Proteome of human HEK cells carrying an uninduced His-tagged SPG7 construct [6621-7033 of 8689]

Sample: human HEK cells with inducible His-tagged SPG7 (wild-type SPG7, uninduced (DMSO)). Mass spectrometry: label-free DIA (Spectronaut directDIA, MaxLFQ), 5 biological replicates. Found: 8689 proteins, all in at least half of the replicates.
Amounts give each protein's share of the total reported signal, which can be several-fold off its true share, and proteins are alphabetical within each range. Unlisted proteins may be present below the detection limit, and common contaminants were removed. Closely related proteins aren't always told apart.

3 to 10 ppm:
Beta-1,4-N-acetylgalactosaminyltransferase 3 (B4GALNT3) [Q6L9W6]; Protein PTHB1 (BBS9) [Q3SYG4]; Uncharacterized protein C5orf34 (C5orf34) [Q96MH7]; Chromodomain-helicase-DNA-binding protein 6 (CHD6) [Q8TD26]; Charged multivesicular body protein 4c (CHMP4C) [Q96CF2]; Eukaryotic translation initiation factor 1b (EIF1B/EIF1) [O60739]; Forkhead box protein P2 (FOXP2) [O15409]; IQ motif and SEC7 domain-containing protein 2 (IQSEC2) [Q5JU85]; Kinesin heavy chain isoform 5A (KIF5A) [Q12840]; Low-density lipoprotein receptor-related protein 4 (LRP4) [O75096]; Target of rapamycin complex 2 subunit MAPKAP1 (MAPKAP1) [Q9BPZ7]; E3 ubiquitin-protein ligase Mdm2 (MDM2) [Q00987]; Nuclear factor of activated T-cells, cytoplasmic 2 (NFATC2) [Q13469]; Phostensin (PPP1R18) [Q6NYC8]; Pyridine nucleotide-disulfide oxidoreductase domain-containing protein 1 (PYROXD1) [Q8WU10]; Calcipressin-3 (RCAN3) [Q9UKA8]; Retroelement silencing factor 1 (RESF1) [Q9HCM1]; Neutral amino acid transporter 9 (SLC38A9) [Q8NBW4]; Transcription factor 19 (TCF19) [Q9Y242]; Trafficking protein particle complex subunit 13 (TRAPPC13) [A5PLN9]; Ubiquitin carboxyl-terminal hydrolase 40 (USP40) [Q9NVE5]; Zinc finger protein 525 (ZNF525) [Q8N782]; Zinc finger protein 655 (ZNF655) [Q8N720].

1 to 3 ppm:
Broad substrate specificity ATP-binding cassette transporter ABCG2 (ABCG2) [Q9UNQ0]; Alpha/beta hydrolase domain-containing protein 17C (ABHD17C) [Q6PCB6]; Protein ABHD8 (ABHD8) [Q96I13]; Protein Abitram (ABITRAM) [Q9NX38]; Ankyrin repeat- and BTB/POZ domain-containing protein 3 (ABTB3) [A6QL63]; Acyl-CoA dehydrogenase family member 10 (ACAD10) [Q6JQN1]; Actin-related protein 3B (ACTR3B) [Q9P1U1]; Disintegrin and metalloproteinase domain-containing protein 10 (ADAM10) [O14672]; Cytosolic carboxypeptidase-like protein 5 (AGBL5) [Q8NDL9]; Protein argonaute-3 (AGO3) [Q9H9G7]; Transcription factor Gibbin (AHDC1) [Q5TGY3]; Ankyrin repeat domain-containing protein 13D (ANKRD13D) [Q6ZTN6]; Anoctamin-10 (ANO10) [Q9NW15]; AP-1 complex subunit sigma-2 (AP1S2) [P56377]; AP-3 complex subunit mu-2 (AP3M2) [P53677]; Amyloid beta precursor like protein 1 (APLP1) [P51693]; Arf-GAP with Rho-GAP domain, ANK repeat and PH domain-containing protein 1 (ARAP1) [Q96P48]; Arf-GAP with Rho-GAP domain, ANK repeat and PH domain-containing protein 2 (ARAP2) [Q8WZ64]; Rho GTPase-activating protein 44 (ARHGAP44) [Q17R89]; Rho guanine nucleotide exchange factor 28 (ARHGEF28) [Q8N1W1]; AT-rich interactive domain-containing protein 5B (ARID5B) [Q14865]; Acid-sensing ion channel 1 (ASIC1) [P78348]; Cysteine protease ATG4B (ATG4B) [Q9Y4P1]; Cysteine protease ATG4C (ATG4C) [Q96DT6]; ATPase inhibitor, mitochondrial (ATP5IF1) [Q9UII2]; ATP synthase subunit C lysine N-methyltransferase (ATPSCKMT) [Q6P4H8].
Ataxin-7 (ATXN7) [O15265]; Cell death regulator Aven (AVEN) [Q9NQS1]; Axin-1 (AXIN1) [O15169]; Beta-1,3-glucosyltransferase (B3GLCT) [Q6Y288]; Beta-1,4-galactosyltransferase 4 (B4GALT4) [O60513]; Beta-1,4-galactosyltransferase 5 (B4GALT5) [O43286]; Bcl2-associated agonist of cell death (BAD) [Q92934]; Bromodomain adjacent to zinc finger domain protein 2B (BAZ2B) [Q9UIF8]; Bridge-like lipid transfer protein family member 1 (BLTP1) [Q2LD37]; Bone morphogenetic protein receptor type-1B (BMPR1B) [O00238]; BCL2/adenovirus E1B 19 kDa protein-interacting protein 3 (BNIP3) [Q12983]; Serine/threonine-protein kinase BRSK2 (BRSK2) [Q8IWQ3]; Protein BUD31 homolog (BUD31) [P41223]; UPF0696 protein C11orf68 (C11orf68) [Q9H3H3]; Uncharacterized protein C19orf44 (C19orf44) [Q9H6X5]; Protein C1orf43 (C1orf43) [Q9BWL3]; Uncharacterized protein C1orf50 (C1orf50) [Q9BV19]; Uncharacterized protein C6orf132 (C6orf132) [Q5T0Z8]; CDK5 and ABL1 enzyme substrate 1 (CABLES1) [Q8TDN4]; Voltage-dependent L-type calcium channel subunit beta-1 (CACNB1) [Q02641]; Cytosolic arginine sensor for mTORC1 subunit 2 (CASTOR2) [A6NHX0]; Protein CBFA2T2 (CBFA2T2) [O43439]; E3 ubiquitin-protein ligase CBL-B (CBLB) [Q13191]; Chromobox protein homolog 8 (CBX8) [Q9HC52]; Coiled-coil domain-containing protein 18 (CCDC18) [Q5T9S5]; Centrosomal protein CCDC61 (CCDC61) [Q9Y6R9].
Cyclin-G1 (CCNG1) [P51959]; M-phase inducer phosphatase 1 (CDC25A) [P30304]; Cadherin-3 (CDH3) [P22223]; Cell adhesion molecule-related/down-regulated by oncogenes (CDON) [Q4KMG0]; Cerebellar degeneration-related protein 2-like (CDR2L) [Q86X02]; Chromodomain Y-like protein 2 (CDYL2) [Q8N8U2]; Centrosomal protein of 120 kDa (CEP120) [Q8N960]; Centrosomal protein of 128 kDa (CEP128) [Q6ZU80]; Centrosomal protein of 152 kDa (CEP152) [O94986]; Centrosomal protein of 164 kDa (CEP164) [Q9UPV0]; Centrosomal protein of 95 kDa (CEP95) [Q96GE4]; Inactive glycosyltransferase 25 family member 3 (CERCAM) [Q5T4B2]; Cysteine-rich hydrophobic domain-containing protein 2 (CHIC2) [Q9UKJ5]; Cyclin-dependent kinases regulatory subunit 2 (CKS2) [P33552]; H(+)/Cl(-) exchange transporter 6 (CLCN6) [P51797]; Dual specificity protein kinase CLK2 (CLK2) [P49760]; Calsyntenin-1 (CLSTN1) [O94985]; CKLF-like MARVEL transmembrane domain-containing protein 6 (CMTM6) [Q9NX76]; Metal transporter CNNM1 (CNNM1) [Q9NRU3]; Collagen alpha-1(XXI) chain (COL21A1) [Q96P44]; Carboxypeptidase M (CPM) [P14384]; CST complex subunit CTC1 (CTC1) [Q2NKJ3]; Carboxy-terminal domain RNA polymerase II polypeptide A small phosphatase 2 (CTDSP2) [O14595]; Pro-cathepsin H (CTSH) [P09668]; Disheveled-associated activator of morphogenesis 1 (DAAM1) [Q9Y4D1]; Disabled homolog 2-interacting protein (DAB2IP) [Q5VWQ8].
Protein DBF4 homolog A (DBF4) [Q9UBU7]; mRNA-decapping enzyme 1B (DCP1B) [Q8IZD4]; Probable ATP-dependent RNA helicase DDX60 (DDX60) [Q8IY21]; Diacylglycerol kinase delta (DGKD) [Q16760]; Dehydrogenase/reductase SDR family member 13 (DHRS13) [Q6UX07]; Disco-interacting protein 2 homolog C (DIP2C) [Q9Y2E4]; Dixin (DIXDC1) [Q155Q3]; ATP synthase subunit s, mitochondrial (DMAC2L) [Q99766]; DnaJ homolog subfamily C member 18 (DNAJC18) [Q9H819]; DnaJ homolog subfamily C member 25 (DNAJC25) [Q9H1X3]; Desmocollin-2 (DSC2) [Q02487]; Transcription factor E2F5 (E2F5) [Q15329]; Eukaryotic translation initiation factor 2-alpha kinase 1 (EIF2AK1) [Q9BQI3]; Eukaryotic translation initiation factor 2-alpha kinase 3 (EIF2AK3) [Q9NZJ5]; Endosome/lysosome-associated apoptosis and autophagy regulator family member 2 (ELAPOR2) [A8MWY0]; Engulfment and cell motility protein 1 (ELMO1) [Q92556]; EMILIN-3 (EMILIN3) [Q9NT22]; Band 4.1-like protein 1 (EPB41L1) [Q9H4G0]; Band 4.1-like protein 4B (EPB41L4B) [Q9H329]; Bifunctional epoxide hydrolase 2 (EPHX2) [P34913]; Steroid hormone receptor ERR1 (ESRRA) [P11474]; Exonuclease 1 (EXO1) [Q9UQ84]; Nuclease EXOG, mitochondrial (EXOG) [Q9Y2C4]; Fanconi anemia core complex-associated protein 24 (FAAP24) [Q9BTP7]; Serine protease FAM111A (FAM111A) [Q96PZ2]; Protein FAM117A (FAM117A) [Q9C073].
Protein FAM135A (FAM135A) [Q9P2D6]; Protein FAM185A (FAM185A) [Q8N0U4]; Protein FAM219A (FAM219A) [Q8IW50]; Protein FAM83H (FAM83H) [Q6ZRV2]; Fanconi-associated nuclease 1 (FAN1) [Q9Y2M0]; Fanconi anemia group E protein (FANCE) [Q9HB96]; F-box/LRR-repeat protein 17 (FBXL17) [Q9UF56]; F-box only protein 28 (FBXO28) [Q9NVF7]; F-box only protein 30 (FBXO30) [Q8TB52]; Fibroblast growth factor receptor 3 (FGFR3) [P22607]; Bis(5'-adenosyl)-triphosphatase (FHIT) [P49789]; Protein FosB (FOSB) [P53539]; Forkhead box protein P1 (FOXP1) [Q9H334]; FRAS1-related extracellular matrix protein 2 (FREM2) [Q5SZK8]; FERM domain-containing protein 4A (FRMD4A) [Q9P2Q2]; FERM and PDZ domain-containing protein 4 (FRMPD4) [Q14CM0]; Follistatin-related protein 5 (FSTL5) [Q8N475]; Galactocerebrosidase (GALC) [P54803]; Polypeptide N-acetylgalactosaminyltransferase 10 (GALNT10) [Q86SR1]; GRB2-associated and regulator of MAPK protein 2 (GAREM2) [Q75VX8]; Non-lysosomal glucosylceramidase (GBA2) [Q9HCG7]; Glucose-induced degradation protein 4 homolog (GID4) [Q8IVV7]; Glutaredoxin-related protein 5, mitochondrial (GLRX5) [Q86SX6]; Guanine nucleotide-binding protein G(o) subunit alpha (GNAO1) [P09471]; Vasculin-like protein 1 (GPBP1L1) [Q9HC44]; G protein-regulated inducer of neurite outgrowth 3 (GPRIN3) [Q6ZVF9].
Protein Aster-B (GRAMD1B) [Q3KR37]; Gasdermin-E (GSDME) [O60443]; Intracellular hyaluronan-binding protein 4 (HABP4) [Q5JVS0]; Transcription factor HIVEP2 (HIVEP2) [P31629]; HLA class I histocompatibility antigen, alpha chain E (HLA-E) [P13747]; Homer protein homolog 3 (HOMER3) [Q9NSC5]; Homeobox protein Hox-C8 (HOXC8) [P31273]; Voltage-gated hydrogen channel 1 (HVCN1) [Q96D96]; Interferon-induced 35 kDa protein (IFI35) [P80217]; Interferon-induced helicase C domain-containing protein 1 (IFIH1) [Q9BYX4]; Intraflagellar transport protein 172 homolog (IFT172) [Q9UG01]; Intraflagellar transport protein 27 homolog (IFT27) [Q9BW83]; Interleukin-1 receptor accessory protein (IL1RAP) [Q9NPH3]; Interleukin-6 receptor subunit beta (IL6ST) [P40189]; Inversin (INVS) [Q9Y283]; IQ calmodulin-binding motif-containing protein 1 (IQCB1) [Q15051]; Probable E3 ubiquitin-protein ligase IRF2BPL (IRF2BPL) [Q9H1B7]; Interferon regulatory factor 3 (IRF3) [Q14653]; Iron-sulfur cluster assembly 2 homolog, mitochondrial (ISCA2) [Q86U28]; E3 ubiquitin-protein ligase Jade-2 (JADE2) [Q9NQC1]; Histone acetyltransferase KAT6B (KAT6B) [Q8WYB5]; Voltage-gated potassium channel subunit beta-2 (KCNAB2) [Q13303]; Lysine-specific demethylase 4B (KDM4B) [O94953]; Lysine-specific demethylase 4D (KDM4D) [Q6B0I6]; Kelch domain-containing protein 10 (KLHDC10) [Q6PID8]; Kelch-like protein 41 (KLHL41) [O60662].
Histone-lysine N-methyltransferase KMT5C (KMT5C) [Q86Y97]; Laminin subunit alpha-1 (LAMA1) [P25391]; Xylosyl- and glucuronyltransferase LARGE1 (LARGE1) [O95461]; E3 ubiquitin-protein ligase LNX (LNX1) [Q8TBB1]; Leucine-rich repeat and fibronectin type-III domain-containing protein 4 (LRFN4) [Q6PJG9]; Prolow-density lipoprotein receptor-related protein 1 (LRP1) [Q07954]; Leucine-rich repeat-containing protein 45 (LRRC45) [Q96CN5]; Cation-dependent mannose-6-phosphate receptor (M6PR) [P20645]; Transcription factor MafG (MAFG) [O15525]; Mannosyl-oligosaccharide 1,2-alpha-mannosidase IC (MAN1C1) [Q9NR34]; Mitogen-activated protein kinase-binding protein 1 (MAPKBP1) [O60336]; E3 ubiquitin-protein ligase MARCHF6 (MARCHF6) [O60337]; Meiosis regulator and mRNA stability factor 1 (MARF1) [Q9Y4F3]; MARVEL domain-containing protein 2 (MARVELD2) [Q8N4S9]; Microtubule-associated serine/threonine-protein kinase 3 (MAST3) [O60307]; Microtubule-associated serine/threonine-protein kinase 4 (MAST4) [O15021]; Metallo-beta-lactamase domain-containing protein 1 (MBLAC1) [A4D2B0]; Myelin basic protein (MBP) [P02686]; Methylmalonyl-CoA epimerase, mitochondrial (MCEE) [Q96PE7]; Nuclear protein MDM1 (MDM1) [Q8TC05]; Mediator of RNA polymerase II transcription subunit 13-like (MED13L) [Q71F56]; Maternal embryonic leucine zipper kinase (MELK) [Q14680]; RNA-binding protein MEX3B (MEX3B) [Q6ZN04]; Hippocampus abundant transcript-like protein 1 (MFSD14B) [Q5SR56]; Alpha-1,6-mannosylglycoprotein 6-beta-N-acetylglucosaminyltransferase A (MGAT5) [Q09328]; Vacuolar fusion protein MON1 homolog A (MON1A) [Q86VX9].
Myb/SANT-like DNA-binding domain-containing protein 4 (MSANTD4) [Q8NCY6]; E3 ubiquitin-protein ligase MSL2 (MSL2) [Q9HCI7]; Mitochondrial fission regulator 1 (MTFR1) [Q15390]; Phosphatidylinositol-3,5-bisphosphate 3-phosphatase MTMR8 (MTMR8) [Q96EF0]; Unconventional myosin-X (MYO10) [Q9HD67]; Myoferlin (MYOF) [Q9NZM1]; Next to BRCA1 gene 1 protein (NBR1) [Q14596]; NEDD4 family-interacting protein 2 (NDFIP2) [Q9NV92]; Protein NDRG4 (NDRG4) [Q9ULP0]; Arginine-hydroxylase NDUFAF5, mitochondrial (NDUFAF5) [Q5TEU4]; NADH dehydrogenase [ubiquinone] 1 beta subcomplex subunit 7 (NDUFB7) [P17568]; Nebulette (NEBL) [O76041]; Nectin-1 (NECTIN1) [Q15223]; Serine/threonine-protein kinase Nek2 (NEK2) [P51955]; Nestin (NES) [P48681]; Transcriptional repressor NF-X1 (NFX1) [Q12986]; Protein NipSnap homolog 3B (NIPSNAP3B) [Q9BS92]; Carboxyl-terminal PDZ ligand of neuronal nitric oxide synthase protein (NOS1AP) [O75052]; Nuclear receptor subfamily 1 group D member 2 (NR1D2) [Q14995]; Mineralocorticoid receptor (NR3C2) [P08235]; Neuropilin-2 (NRP2) [O60462]; Kinetochore-associated protein NSL1 homolog (NSL1) [Q96IY1]; Protein FAN (NSMAF) [Q92636]; tRNA (cytosine(34)-C(5))-methyltransferase, mitochondrial (NSUN3) [Q9H649]; Oxysterol-binding protein 2 (OSBP2) [Q969R2]; Oxysterol-binding protein-related protein 7 (OSBPL7) [Q9BZF2].
Oxidative stress-responsive serine-rich protein 1 (OSER1) [Q9NX31]; Beta-parvin (PARVB) [Q9HBI1]; Pecanex-like protein 3 (PCNX3) [Q9H6A9]; High affinity cAMP-specific and IBMX-insensitive 3',5'-cyclic phosphodiesterase 8A (PDE8A) [O60658]; All trans-polyprenyl-diphosphate synthase PDSS2 (PDSS2) [Q86YH6]; E3 ubiquitin-protein ligase pellino homolog 2 (PELI2) [Q9HAT8]; Phosphoglucomutase-like protein 5 (PGM5) [Q15124]; Phosphatase and actin regulator 2 (PHACTR2) [O75167]; Sesquipedalian-1 (PHETA1) [Q8N4B1]; PHD finger protein 19 (PHF19) [Q5T6S3]; PHD finger protein 20 (PHF20) [Q9BVI0]; ATP-dependent DNA helicase PIF1 (PIF1) [Q9H611]; GPI alpha-1,4-mannosyltransferase I, catalytic subunit (PIGM) [Q9H3S5]; Phosphoinositide 3-kinase adapter protein 1 (PIK3AP1) [Q6ZUJ8]; Phosphatidylinositol 4,5-bisphosphate 3-kinase catalytic subunit alpha isoform (PIK3CA) [P42336]; Phosphatidylserine decarboxylase proenzyme, mitochondrial (PISD) [Q9UG56]; 1-phosphatidylinositol 4,5-bisphosphate phosphodiesterase eta-1 (PLCH1) [Q4KWH8]; Pleckstrin homology domain-containing family G member 1 (PLEKHG1) [Q9ULL1]; Proline-rich nuclear receptor coactivator 1 (PNRC1) [Q12796]; DNA polymerase iota (POLI) [Q9UNA4]; DNA polymerase lambda (POLL) [Q9UGP5]; Liprin-alpha-3 (PPFIA3) [O75145]; Apoptosis-stimulating of p53 protein 1 (PPP1R13B) [Q96KQ4]; Inactive tyrosine-protein kinase PRAG1 (PRAG1) [Q86YV5]; PRELI domain containing protein 3B (PRELID3B) [Q9Y3B1]; cAMP-dependent protein kinase type I-beta regulatory subunit (PRKAR1B) [P31321].
Prostamide/prostaglandin F synthase (PRXL2B) [Q8TBF2]; Peroxiredoxin-like 2C (PRXL2C) [Q7RTV5]; Tyrosine-protein phosphatase non-receptor type 21 (PTPN21) [Q16825]; Receptor-type tyrosine-protein phosphatase mu (PTPRM) [P28827]; Receptor-type tyrosine-protein phosphatase U (PTPRU) [Q92729]; Pentraxin-related protein PTX3 (PTX3) [P26022]; tRNA pseudouridine synthase-like 1 (PUSL1) [Q8N0Z8]; Ras-related protein Rab-39B (RAB39B) [Q96DA2]; Ras-related protein Rab-40B (RAB40B) [Q12829]; DNA repair protein RAD51 homolog 1 (RAD51) [Q06609]; DNA repair protein RAD51 homolog 2 (RAD51B) [O15315]; Probable RNA-binding protein 23 (RBM23) [Q86U06]; RNA-binding protein 45 (RBM45) [Q8IUH3]; RNA-binding motif, single-stranded-interacting protein 1 (RBMS1) [P29558]; RNA-binding motif, single-stranded-interacting protein 3 (RBMS3) [Q6XE24]; Reversion-inducing cysteine-rich protein with Kazal motifs (RECK) [O95980]; Regulatory factor X-associated protein (RFXAP) [O00287]; Regulator of G-protein signaling 12 (RGS12) [O14924]; Regulator of G-protein signaling 3 (RGS3) [P49796]; Rhomboid domain-containing protein 2 (RHBDD2) [Q6NTF9]; Ras and Rab interactor-like protein (RINL) [Q6ZS11]; RBPJ-interacting and tubulin-associated protein 1 (RITA1) [Q96K30]; E3 ubiquitin-protein ligase RLIM (RLIM) [Q9NVW2]; Regulator of microtubule dynamics protein 2 (RMDN2) [Q96LZ7]; Rho-related GTP-binding protein RhoE (RND3) [P61587]; E3 ubiquitin-protein ligase RNF139 (RNF139) [Q8WU17].
E3 ubiquitin-protein ligase RNF216 (RNF216) [Q9NWF9]; Protein fantom (RPGRIP1L) [Q68CZ1]; Ribosomal protein S6 kinase delta-1 (RPS6KC1) [Q96S38]; Ribosomal RNA-processing protein 7 homolog A (RRP7A) [Q9Y3A4]; Regulator of telomere elongation helicase 1 (RTEL1) [Q9NZ71]; AP-4 complex accessory subunit RUSC2 (RUSC2) [Q8N2Y8]; RWD domain-containing protein 2A (RWDD2A) [Q9UIY3]; Store-operated calcium entry-associated regulatory factor (SARAF) [Q96BY9]; Scavenger receptor class A member 3 (SCARA3) [Q6AZY7]; Sex comb on midleg-like protein 1 (SCML1) [Q9UN30]; Protein-associating with the carboxyl-terminal domain of ezrin (SCYL3) [Q8IZE3]; Protein sidekick-2 (SDK2) [Q58EX2]; SEC14-like protein 1 (SEC14L1) [Q92503]; Sentrin-specific protease 7 (SENP7) [Q9BQF6]; Small G protein signaling modulator 3 (SGSM3) [Q96HU1]; Single-minded homolog 2 (SIM2) [Q14190]; Monocarboxylate transporter 8 (SLC16A2) [P36021]; Solute carrier family 23 member 2 (SLC23A2) [Q9UGH3]; Mitochondrial adenyl nucleotide antiporter SLC25A25 (SLC25A25) [Q6KCM7]; Solute carrier family 25 member 44 (SLC25A44) [Q96H78]; Sodium-independent sulfate anion transporter (SLC26A11) [Q86WA9]; Long-chain fatty acid transport protein 6 (SLC27A6) [Q9Y2P4]; Multidrug and toxin extrusion protein 1 (SLC47A1) [Q96FL8]; Solute carrier family 66 member 2 (SLC66A2) [Q8N2U9]; Solute carrier organic anion transporter family member 4C1 (SLCO4C1) [Q6ZQN7]; SMC5-SMC6 complex localization factor protein 1 (SLF1) [Q9BQI6].
SWI/SNF-related matrix-associated actin-dependent regulator of chromatin subfamily D member 3 (SMARCD3) [Q6STE5]; Nonsense-mediated mRNA decay factor SMG5 (SMG5) [Q9UPR3]; Small integral membrane protein 8 (SMIM8) [Q96KF7]; E3 ubiquitin-protein ligase SMURF2 (SMURF2) [Q9HAU4]; snRNA-activating protein complex subunit 5 (SNAPC5) [O75971]; SNF-related serine/threonine-protein kinase (SNRK) [Q9NRH2]; U11/U12 small nuclear ribonucleoprotein 48 kDa protein (SNRNP48) [Q6IEG0]; Snurportin-1 (SNUPN) [O95149]; Sorting nexin-10 (SNX10) [Q9Y5X0]; Transcription factor SOX-13 (SOX13) [Q9UN79]; Sp110 nuclear body protein (SP110) [Q9HB58]; Spermatogenesis-associated protein 13 (SPATA13) [Q96N96]; Spermatogenesis-associated protein 2 (SPATA2) [Q9UM82]; Spindle and centriole-associated protein 1 (SPICE1) [Q8N0Z3]; Protein spinster homolog 1 (SPNS1) [Q9H2V7]; Spondin-1 (SPON1) [Q9HCB6]; Calcium-responsive transactivator (SS18L1) [O75177]; Microtubule nucleation factor SSNA1 (SSNA1) [O43805]; Stonin-1 (STON1) [Q9Y6Q2]; Transcriptional adapter 2-beta (TADA2B) [Q86TJ2]; TATA box-binding protein-associated factor RNA polymerase I subunit B (TAF1B) [Q53T94]; Transcription initiation factor TFIID subunit 9 (TAF9) [Q16594]; 3'-5' RNA nuclease TATDN2 (TATDN2) [Q93075]; TBC1 domain family member 19 (TBC1D19) [Q8N5T2]; Transcriptional enhancer factor TEF-1 (TEAD1) [P28347]; Transforming growth factor beta receptor type 3 (TGFBR3) [Q03167].
THAP domain-containing protein 7 (THAP7) [Q9BT49]; Mitochondrial import inner membrane translocase subunit Tim17-A (TIMM17A) [Q99595]; Transmembrane 9 superfamily member 4 (TM9SF4) [Q92544]; Transmembrane and coiled-coil domains protein 1 (TMCC1) [O94876]; Protein TMED8 (TMED8) [Q6PL24]; Transmembrane protein 143 (TMEM143) [Q96AN5]; Transmembrane protein 183A (TMEM183A) [Q8IXX5]; Transmembrane protein 231 (TMEM231) [Q9H6L2]; Mechanosensitive cation channel TMEM63B (TMEM63B) [Q5T3F8]; Meckelin (TMEM67) [Q5HYA8]; DGAT1/2-independent enzyme synthesizing storage lipids (TMEM68) [Q96MH6]; Transmembrane protein 94 (TMEM94) [Q12767]; Tropomodulin-2 (TMOD2) [Q9NZR1]; Tumor necrosis factor receptor superfamily member 1A (TNFRSF1A) [P19438]; Tumor necrosis factor receptor superfamily member 21 (TNFRSF21) [O75509]; Activated CDC42 kinase 1 (TNK2) [Q07912]; Poly [ADP-ribose] polymerase tankyrase-2 (TNKS2) [Q9H2K2]; Tensin-3 (TNS3) [Q68CZ2]; Protein-tyrosine sulfotransferase 1 (TPST1) [O60507]; Trafficking protein particle complex subunit 10 (TRAPPC10) [P48553]; Trafficking protein particle complex subunit 14 (TRAPPC14) [Q8WVR3]; Trafficking protein particle complex subunit 2 (TRAPPC2/TRAPPC2B) [P0DI81]; tRNA (cytosine(38)-C(5))-methyltransferase (TRDMT1) [O14717]; E3 ubiquitin-protein ligase TRIM47 (TRIM47) [Q96LD4]; Tripartite motif-containing protein 59 (TRIM59) [Q8IWR1]; tRNA (adenine(58)-N(1))-methyltransferase catalytic subunit TRMT61A (TRMT61A) [Q96FX7].
Teashirt homolog 3 (TSHZ3) [Q63HK5]; Tetratricopeptide repeat protein 31 (TTC31) [Q49AM3]; Tubby protein homolog (TUB) [P50607]; Beta-taxilin (TXLNB) [Q8N3L3]; BRCA1-A complex subunit RAP80 (UIMC1) [Q96RL1]; UL16-binding protein 3 (ULBP3) [Q9BZM4]; Ubiquitin carboxyl-terminal hydrolase 46 (USP46) [P62068]; Very low-density lipoprotein receptor (VLDLR) [P98155]; WASP homolog-associated protein with actin, membranes and microtubules (WHAMM) [Q8TF30]; NEDD4-like E3 ubiquitin-protein ligase WWP1 (WWP1) [Q9H0M0]; Xylosyltransferase 2 (XYLT2) [Q9H1B5]; YEATS domain-containing protein 4 (YEATS4) [O95619]; Synaptobrevin homolog YKT6 (YKT6) [O15498]; Transcriptional repressor protein YY1 (YY1) [P25490]; YY1-associated protein 1 (YY1AP1) [Q9H869]; Zinc finger BED domain-containing protein 4 (ZBED4) [O75132]; Zinc finger and BTB domain-containing protein 12 (ZBTB12) [Q9Y330]; Zinc finger and BTB domain-containing protein 34 (ZBTB34) [Q8NCN2]; Zinc finger and BTB domain-containing protein 4 (ZBTB4) [Q9P1Z0]; Zinc finger and BTB domain-containing protein 40 (ZBTB40) [Q9NUA8]; Zinc finger CCCH domain-containing protein 10 (ZC3H10) [Q96K80]; Zinc finger C4H2 domain-containing protein (ZC4H2) [Q9NQZ6]; Palmitoyltransferase ZDHHC18 (ZDHHC18) [Q9NUE0]; Zinc finger homeobox protein 3 (ZFHX3) [Q15911]; Zinc finger FYVE domain-containing protein 26 (ZFYVE26) [Q68DK2]; Zinc finger MYND domain-containing protein 11 (ZMYND11) [Q15326].
Zinc finger protein 107 (ZNF107) [Q9UII5]; Zinc finger protein 134 (ZNF134) [P52741]; Zinc finger protein 219 (ZNF219) [Q9P2Y4]; Zinc finger protein 239 (ZNF239) [Q16600]; Zinc finger protein 304 (ZNF304) [Q9HCX3]; Zinc finger protein 383 (ZNF383) [Q8NA42]; Zinc finger protein 460 (ZNF460) [Q14592]; Zinc finger protein 480 (ZNF480) [Q8WV37]; Zinc finger protein 485 (ZNF485) [Q8NCK3]; Zinc finger protein 518B (ZNF518B) [Q9C0D4]; Zinc finger protein 521 (ZNF521) [Q96K83]; Zinc finger protein 543 (ZNF543) [Q08ER8]; Zinc finger protein 551 (ZNF551) [Q7Z340]; Zinc finger protein 668 (ZNF668) [Q96K58]; Zinc finger protein 672 (ZNF672) [Q499Z4]; Zinc finger protein 696 (ZNF696) [Q9H7X3]; Zinc finger protein 761 (ZNF761) [Q86XN6]; Zinc finger protein 813 (ZNF813) [Q6ZN06]; Zinc finger protein 827 (ZNF827) [Q17R98]; Zinc finger protein 830 (ZNF830) [Q96NB3]; Zinc finger HIT domain-containing protein 3 (ZNHIT3) [Q15649]; Zinc finger and SCAN domain-containing protein 21 (ZSCAN21) [Q9Y5A6]; Zinc finger and SCAN domain-containing protein 30 (ZSCAN30) [Q86W11]; Zinc finger SWIM domain-containing protein 6 (ZSWIM6) [Q9HCJ5]; Zinc finger-containing ubiquitin peptidase 1 (ZUP1) [Q96AP4]; Protein zyg-11 homolog A (ZYG11A) [Q6WRX3].